# SCO3145 (Putative secreted protein) in Streptomyces coelicolor

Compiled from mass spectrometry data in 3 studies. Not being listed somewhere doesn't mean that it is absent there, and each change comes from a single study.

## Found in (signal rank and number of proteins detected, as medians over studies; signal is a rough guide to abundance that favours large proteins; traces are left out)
  cultured cells [no. 810 of 1800 (3 studies, 630 to 940)]

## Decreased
  Streptomyces coelicolor colonies grown on SFM agar; strain 2H1I vs wild type: 2.7-fold (n=3)
  Streptomyces coelicolor colonies grown on SFM agar; strain 9H1A vs wild type: 2.3-fold (n=3)
  Streptomyces coelicolor colonies grown on SFM agar; strain 9H1B vs wild type: 1.7-fold (n=3)